Mus musculus Bpifb2, BPI fold-containing family B member 2 [Q8C1E1]

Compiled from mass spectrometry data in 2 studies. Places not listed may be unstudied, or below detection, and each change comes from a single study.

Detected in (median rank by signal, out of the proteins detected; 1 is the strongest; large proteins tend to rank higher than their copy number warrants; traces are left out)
  saliva; no. 170 of 2700 (1 study)
  oral lavage; no. 65 of 200 (1 study)

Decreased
  pilocarpine-stimulated saliva of 8-week-old female C57BL/6J mice; Pou2f3 knockout vs wild type, females: 4.8× (n=8)
  pilocarpine-stimulated saliva of 8-week-old male C57BL/6J mice; Pou2f3 knockout vs wild type, males: 8.7× (n=8)